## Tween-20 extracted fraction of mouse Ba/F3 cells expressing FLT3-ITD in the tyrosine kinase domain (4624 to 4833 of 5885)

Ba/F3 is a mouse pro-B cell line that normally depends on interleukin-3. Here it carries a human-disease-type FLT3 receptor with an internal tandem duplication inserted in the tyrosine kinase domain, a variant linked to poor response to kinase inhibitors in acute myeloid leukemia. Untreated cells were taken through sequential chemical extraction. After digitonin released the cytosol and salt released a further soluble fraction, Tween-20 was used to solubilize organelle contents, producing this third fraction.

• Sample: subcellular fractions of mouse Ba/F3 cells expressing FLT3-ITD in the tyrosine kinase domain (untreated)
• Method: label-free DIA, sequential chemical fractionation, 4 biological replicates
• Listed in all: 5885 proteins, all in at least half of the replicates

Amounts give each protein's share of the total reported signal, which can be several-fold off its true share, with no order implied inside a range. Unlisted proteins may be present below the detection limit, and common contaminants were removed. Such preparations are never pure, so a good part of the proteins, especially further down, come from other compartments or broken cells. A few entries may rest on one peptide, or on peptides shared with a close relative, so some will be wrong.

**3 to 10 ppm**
• Aagab – Alpha- and gamma-adaptin-binding protein p34: annotated in: cytoplasm and cytosol
• Abcb11 – Bile salt export pump: annotated in: apical cell membrane and recycling endosome membrane
• Abcb7 – Iron-sulfur clusters transporter ABCB7, mitochondrial: annotated in: mitochondrion
• Abcd4 – Lysosomal cobalamin transporter ABCD4: annotated in: endoplasmic reticulum and lysosome
• Acad12
• Aftph – Aftiphilin: annotated in: cytoplasm and perinuclear region
• Alg13 – UDP-N-acetylglucosamine transferase subunit ALG13: annotated in: endoplasmic reticulum
• Angel2 – Protein angel homolog 2
• Ankrd27 – Ankyrin repeat domain-containing protein 27: annotated in: early endosome and late endosome
• Apoo – MICOS complex subunit Mic26: annotated in: mitochondrion and endoplasmic reticulum
• Arhgap28 – Rho GTPase-activating protein 28
• Arhgef40 – Rho guanine nucleotide exchange factor 40: annotated in: cytoplasm
• Arhgef7 – Rho guanine nucleotide exchange factor 7: annotated in: cell junction and focal adhesion
• Arid4a – AT-rich interactive domain-containing protein 4A: annotated in: nucleus
• Armt1 – Damage-control phosphatase ARMT1
• Arnt – Aryl hydrocarbon receptor nuclear translocator: annotated in: nucleus
• Atg5 – Autophagy protein 5: annotated in: cytoplasm and preautophagosomal structure membrane
• Atp2b4 – Plasma membrane calcium-transporting ATPase 4: annotated in: membrane and cell projection
• Atp4a – Potassium-transporting ATPase alpha chain 1: annotated in: apical cell membrane
• Atp7a – Copper-transporting ATPase 1: annotated in: Golgi and cell membrane
• Atp8a1 – Phospholipid-transporting ATPase IA: annotated in: cytoplasmic vesicle and secretory vesicle
• Atrn – Attractin: annotated in: cell membrane
• Atrnl1 – Attractin-like protein 1: annotated in: cell membrane
• Bap1 – Ubiquitin carboxyl-terminal hydrolase BAP1: annotated in: cytoplasm and nucleus
• Brap – BRCA1-associated protein: annotated in: cytoplasm
• Brix1 – Ribosome biogenesis protein BRX1 homolog: annotated in: nucleus and nucleolus
• C1d – Nuclear nucleic acid-binding protein C1D: annotated in: nucleus and cytoplasm
• C2cd2l – Phospholipid transfer protein C2CD2L: annotated in: endoplasmic reticulum and cell membrane
• Caap1 – Caspase activity and apoptosis inhibitor 1
• Cblb – E3 ubiquitin-protein ligase CBL-B: annotated in: cytoplasm
• Ccdc124 – Coiled-coil domain-containing protein 124: annotated in: cytoplasm and cytoskeleton
• Cd69 – Early activation antigen CD69: annotated in: cell membrane
• Cdnf – Cerebral dopamine neurotrophic factor: annotated in: secreted
• Cep83 – Centrosomal protein of 83 kDa: annotated in: cytoplasm and cytoskeleton
• Chchd6 – MICOS complex subunit Mic25: annotated in: mitochondrion
• Cit – Citron Rho-interacting kinase: annotated in: cytoplasm
• Cnot11 – CCR4-NOT transcription complex subunit 11: annotated in: cytoplasm and nucleus
• Cnst – Consortin: annotated in: cell membrane and Golgi
• Crocc – Rootletin: annotated in: cytoplasm and cytoskeleton
• Cul5 – Cullin-5: annotated in: nucleus
• Dad1 – Dolichyl-diphosphooligosaccharide--protein glycosyltransferase subunit DAD1: annotated in: endoplasmic reticulum
• Ddx49 – Probable ATP-dependent RNA helicase DDX49: annotated in: nucleus and nucleolus
• Ddx50 – ATP-dependent RNA helicase DDX50: annotated in: nucleus and nucleolus
• Ddx58
• Dgkz – Diacylglycerol kinase zeta: annotated in: nucleus and cytoplasm
• Dhx35
• Dnajc15 – DnaJ homolog subfamily C member 15: annotated in: mitochondrion
• Dock5 – Dedicator of cytokinesis protein 5: annotated in: cytoplasm and cell membrane
• Ears2 – Nondiscriminating glutamyl-tRNA synthetase EARS2, mitochondrial: annotated in: mitochondrion
• Eef1e1 – Eukaryotic translation elongation factor 1 epsilon-1: annotated in: cytoplasm and nucleus
• Ehmt1 – Histone-lysine N-methyltransferase EHMT1: annotated in: nucleus and chromosome
• Eif1 – Eukaryotic translation initiation factor 1: annotated in: cytoplasm
• Elof1 – Transcription elongation factor 1 homolog: annotated in: nucleus and chromosome
• Elovl1 – Very long chain fatty acid elongase 1: annotated in: endoplasmic reticulum
• Emb – Embigin: annotated in: cell membrane and synapse
• Erlin1 – Erlin-1: annotated in: endoplasmic reticulum
• Etnk1 – Ethanolamine kinase 1: annotated in: cytoplasm
• Exoc6 – Exocyst complex component 6: annotated in: cytoplasm and perinuclear region
• Fam117b – Protein FAM117B
• Fam3a – Protein FAM3A: annotated in: secreted
• Fanci – Fanconi anemia group I protein homolog: annotated in: nucleus and cytoplasm
• Fbxl19 – F-box/LRR-repeat protein 19
• Fez2 – Fasciculation and elongation protein zeta-2
• Fgd3 – FYVE, RhoGEF and PH domain-containing protein 3: annotated in: cytoplasm and cytoskeleton
• Fntb – Protein farnesyltransferase subunit beta
• Foxj3 – Forkhead box protein J3: annotated in: nucleus
• Gbp7 – Guanylate-binding protein 7: annotated in: cytoplasmic vesicle membrane
• Glt8d1 – Glycosyltransferase 8 domain-containing protein 1: annotated in: membrane
• Gmpr – GMP reductase 1
• Gna15 – Guanine nucleotide-binding protein subunit alpha-15
• Gne – Bifunctional UDP-N-acetylglucosamine 2-epimerase/N-acetylmannosamine kinase: annotated in: cytoplasm and cytosol
• H2-DMb2
• Haus1 – HAUS augmin-like complex subunit 1: annotated in: cytoplasm and cytoskeleton
• Haus6
• Htt – Huntingtin: annotated in: cytoplasm and nucleus
• Ikzf1 – DNA-binding protein Ikaros: annotated in: nucleus and cytoplasm
• Ints10 – Integrator complex subunit 10: annotated in: nucleus
• Ints8 – Integrator complex subunit 8: annotated in: nucleus and chromosome
• Ipo8 – Importin-8: annotated in: cytoplasm and nucleus
• Itpr3 – Inositol 1,4,5-trisphosphate-gated calcium channel ITPR3: annotated in: endoplasmic reticulum and cytoplasmic vesicle
• Jak2 – Tyrosine-protein kinase JAK2: annotated in: endomembrane system and cytoplasm
• Kdm1b – Lysine-specific histone demethylase 1B: annotated in: nucleus and chromosome
• Klrb1f – Killer cell lectin-like receptor subfamily B member 1F: annotated in: membrane
• Krit1 – Krev interaction trapped protein 1: annotated in: cytoplasm and cytoskeleton
• Lancl2 – LanC-like protein 2: annotated in: nucleus and cytoplasm
• Lcmt1
• Leng8 – Leukocyte receptor cluster member 8 homolog
• Lrrc20 – Leucine-rich repeat-containing protein 20
• Lrrk1 – Leucine-rich repeat serine/threonine-protein kinase 1: annotated in: cytoplasm and cell membrane
• Malsu1 – Mitochondrial assembly of ribosomal large subunit protein 1: annotated in: mitochondrion
• Map7d1 – MAP7 domain-containing protein 1: annotated in: cytoplasm and cytoskeleton
• Mapre2 – Microtubule-associated protein RP/EB family member 2: annotated in: cytoplasm and cytoskeleton
• Mar-05
• Mbnl3 – Muscleblind-like protein 3: annotated in: nucleus and cytoplasm
• Med17 – Mediator of RNA polymerase II transcription subunit 17: annotated in: nucleus
• Med20 – Mediator of RNA polymerase II transcription subunit 20: annotated in: nucleus
• Med23 – Mediator of RNA polymerase II transcription subunit 23: annotated in: nucleus
• Mettl2 – tRNA N(3)-cytidine methyltransferase METTL2: annotated in: cytoplasm
• Mif4gd – MIF4G domain-containing protein: annotated in: cytoplasm and nucleus
• Mnd1 – Meiotic nuclear division protein 1 homolog: annotated in: nucleus
• Morf4l2 – Mortality factor 4-like protein 2: annotated in: nucleus
• Mphosph10 – U3 small nucleolar ribonucleoprotein protein MPP10: annotated in: nucleus and nucleolus
• Myd88 – Myeloid differentiation primary response protein MyD88: annotated in: cytoplasm and nucleus
• Narf – Nuclear prelamin A recognition factor: annotated in: nucleus
• Ndc80 – Kinetochore protein NDC80 homolog: annotated in: nucleus and chromosome
• Ndst1 – Bifunctional heparan sulfate N-deacetylase/N-sulfotransferase 1: annotated in: Golgi
• Nek9 – Serine/threonine-protein kinase Nek9: annotated in: cytoplasm and nucleus
• Nemp1 – Nuclear envelope integral membrane protein 1: annotated in: nucleus
• Nfx1 – Transcriptional repressor NF-X1: annotated in: nucleus
• Nkap – NF-kappa-B-activating protein: annotated in: nucleus
• Nkiras2 – NF-kappa-B inhibitor-interacting Ras-like protein 2: annotated in: cytoplasm
• Noc4l – Nucleolar complex protein 4 homolog: annotated in: nucleus and nucleolus
• Nol8 – Nucleolar protein 8: annotated in: nucleus and nucleolus
• Nop10 – H/ACA ribonucleoprotein complex subunit 3: annotated in: nucleus and nucleolus
• Nqo1 – NAD(P)H dehydrogenase [quinone] 1: annotated in: cytoplasm and cytosol
• Nr2c2ap – Nuclear receptor 2C2-associated protein: annotated in: nucleus
• Ntan1 – Protein N-terminal asparagine amidohydrolase: annotated in: cytoplasm
• Nudt14 – Uridine diphosphate glucose pyrophosphatase NUDT14: annotated in: cytoplasm
• Nus1 – Dehydrodolichyl diphosphate synthase complex subunit Nus1: annotated in: endoplasmic reticulum
• Ogfod3 – 2-oxoglutarate and iron-dependent oxygenase domain-containing protein 3: annotated in: membrane
• Pan3 – PAN2-PAN3 deadenylation complex subunit Pan3: annotated in: cytoplasm and p-body
• Pank2 – Pantothenate kinase 2, mitochondrial: annotated in: cytoplasm and cytosol
• Pcbp4 – Poly(rC)-binding protein 4: annotated in: cytoplasm
• Pcf11 – Pre-mRNA cleavage complex 2 protein Pcf11: annotated in: nucleus
• Pcm1 – Pericentriolar material 1 protein: annotated in: cytoplasm and cytoskeleton
• Pdrg1 – p53 and DNA damage-regulated protein 1: annotated in: cytoplasm
• Pdzk1ip1 – PDZK1-interacting protein 1: annotated in: apical cell membrane
• Pet117 – Protein PET117 homolog, mitochondrial: annotated in: mitochondrion
• Phf3
• Pigg
• Pih1d1 – PIH1 domain-containing protein 1: annotated in: nucleus
• Pik3ca – Phosphatidylinositol 4,5-bisphosphate 3-kinase catalytic subunit alpha isoform
• Pou2f1 – POU domain, class 2, transcription factor 1: annotated in: nucleus
• Ppard – Peroxisome proliferator-activated receptor delta: annotated in: nucleus
• Prl7c1 – Prolactin-7C1: annotated in: secreted
• Pusl1 – tRNA pseudouridine synthase-like 1
• Qtrt2 – Queuine tRNA-ribosyltransferase accessory subunit 2: annotated in: cytoplasm and mitochondrion
• Rad9a – Cell cycle checkpoint control protein RAD9A: annotated in: nucleus
• Ralbp1 – RalA-binding protein 1: annotated in: cell membrane and cytoplasm
• Rbl1 – Retinoblastoma-like protein 1: annotated in: nucleus
• Rbm28 – RNA-binding protein 28: annotated in: nucleus and nucleolus
• Rce1 – CAAX prenyl protease 2: annotated in: endoplasmic reticulum
• Rfx1 – MHC class II regulatory factor RFX1: annotated in: nucleus
• Rhof – Rho-related GTP-binding protein RhoF: annotated in: cell membrane and cytoplasm
• Rhot1 – Mitochondrial Rho GTPase 1: annotated in: mitochondrion
• Rhot2 – Mitochondrial Rho GTPase 2: annotated in: mitochondrion
• Ric1 – Guanine nucleotide exchange factor subunit RIC1: annotated in: cytoplasm and cytosol
• Rnf185 – E3 ubiquitin-protein ligase RNF185: annotated in: mitochondrion and endoplasmic reticulum
• Rnf25 – E3 ubiquitin-protein ligase RNF25: annotated in: cytoplasm
• Rpf2 – Ribosome production factor 2 homolog: annotated in: nucleus and nucleolus
• Serpine1 – Plasminogen activator inhibitor 1: annotated in: secreted
• Sft2d3 – Vesicle transport protein SFT2C: annotated in: membrane
• Ska2 – SKA complex subunit 2: annotated in: cytoplasm and cytoskeleton
• Slc20a1 – Sodium-dependent phosphate transporter 1: annotated in: cell membrane
• Slc5a6 – Sodium-dependent multivitamin transporter: annotated in: cell membrane and apical cell membrane
• Slc9a8 – Sodium/hydrogen exchanger 8: annotated in: Golgi and endosome
• Smc5 – Structural maintenance of chromosomes protein 5: annotated in: nucleus and chromosome
• Snrpb – Small nuclear ribonucleoprotein-associated protein B: annotated in: cytoplasm and cytosol
• Sp110 – Sp110 nuclear body protein: annotated in: nucleus
• Spag5 – Sperm-associated antigen 5: annotated in: cytoplasm and cytoskeleton
• Spats2 – Spermatogenesis-associated serine-rich protein 2: annotated in: cytoplasm
• Spta1 – Spectrin alpha chain, erythrocytic 1: annotated in: cytoplasm and cytoskeleton
• Ss18 – Protein SSXT: annotated in: nucleus
• Ssbp3 – Single-stranded DNA-binding protein 3: annotated in: nucleus
• Stk25 – Serine/threonine-protein kinase 25: annotated in: cytoplasm and Golgi
• Stk38 – Serine/threonine-protein kinase 38: annotated in: nucleus and cytoplasm
• Tab2 – TGF-beta-activated kinase 1 and MAP3K7-binding protein 2: annotated in: membrane and endosome membrane
• Tbc1d1 – TBC1 domain family member 1: annotated in: nucleus
• Tbc1d10b – TBC1 domain family member 10B: annotated in: cytoplasm
• Tbl3 – Transducin beta-like protein 3: annotated in: nucleus and nucleolus
• Tent2 – Poly(A) RNA polymerase GLD2: annotated in: cytoplasm and nucleus
• Tfb2m – Dimethyladenosine transferase 2, mitochondrial: annotated in: mitochondrion
• Thyn1 – Thymocyte nuclear protein 1: annotated in: nucleus
• Tigar – Fructose-2,6-bisphosphatase TIGAR: annotated in: cytoplasm and nucleus
• Timeless – Protein timeless homolog: annotated in: nucleus and chromosome
• Tma16 – Translation machinery-associated protein 16: annotated in: nucleus
• Tmbim6 – Bax inhibitor 1: annotated in: endoplasmic reticulum
• Tmem219 – Insulin-like growth factor-binding protein 3 receptor: annotated in: cell membrane
• Tmf1 – TATA element modulatory factor: annotated in: cytoplasm and nucleus
• Tnfrsf14 – Tumor necrosis factor receptor superfamily member 14: annotated in: cell membrane
• Tnfrsf1a – Tumor necrosis factor receptor superfamily member 1A: annotated in: cell membrane and Golgi
• Top3b – DNA topoisomerase 3-beta-1
• Tram1 – Translocating chain-associated membrane protein 1: annotated in: endoplasmic reticulum
• Trim13 – E3 ubiquitin-protein ligase TRIM13: annotated in: endoplasmic reticulum
• Trmt6 – tRNA (adenine(58)-N(1))-methyltransferase non-catalytic subunit TRM6: annotated in: nucleus
• Trove2
• Tst – Thiosulfate sulfurtransferase: annotated in: mitochondrion
• Tut4 – Terminal uridylyltransferase 4: annotated in: nucleus and cytoplasm
• Txlna – Alpha-taxilin
• Uba7 – Ubiquitin-like modifier-activating enzyme 7: annotated in: cytoplasm and nucleus
• Ube3c – Ubiquitin-protein ligase E3C
• Unk – RING finger protein unkempt homolog: annotated in: cytoplasm
• Uros – Uroporphyrinogen-III synthase: annotated in: cytoplasm and cytosol
• Usp33 – Ubiquitin carboxyl-terminal hydrolase 33: annotated in: cytoplasm and perinuclear region
• Utp15 – U3 small nucleolar RNA-associated protein 15 homolog: annotated in: nucleus and nucleolus
• Vma21 – Vacuolar ATPase assembly integral membrane protein Vma21: annotated in: endoplasmic reticulum and cytoplasmic vesicle
• Vps37c – Vacuolar protein sorting-associated protein 37C: annotated in: late endosome membrane
• Vrk2 – Serine/threonine-protein kinase VRK2: annotated in: cytoplasm and endoplasmic reticulum
• Vrk3 – Serine/threonine-protein kinase VRK3: annotated in: nucleus and cytoplasm
• Wdr44 – WD repeat-containing protein 44: annotated in: cytoplasm and cytosol
• Wrap53 – Telomerase Cajal body protein 1: annotated in: nucleus and cajal body
• Yju2 – Splicing factor YJU2: annotated in: nucleus
• Zbtb2
• Zc3hav1l – Zinc finger CCCH-type antiviral protein 1-like
• Zdhhc17 – Palmitoyltransferase ZDHHC17: annotated in: Golgi and cytoplasmic vesicle membrane
• Zkscan3 – Zinc finger protein with KRAB and SCAN domains 3: annotated in: nucleus and cytoplasm
• Zmym4 – Zinc finger MYM-type protein 4
• Znf207 – BUB3-interacting and GLEBS motif-containing protein ZNF207: annotated in: nucleus and chromosome
• Znf281 – Zinc finger protein 281: annotated in: nucleus
• Znrf1 – E3 ubiquitin-protein ligase ZNRF1: annotated in: endosome and lysosome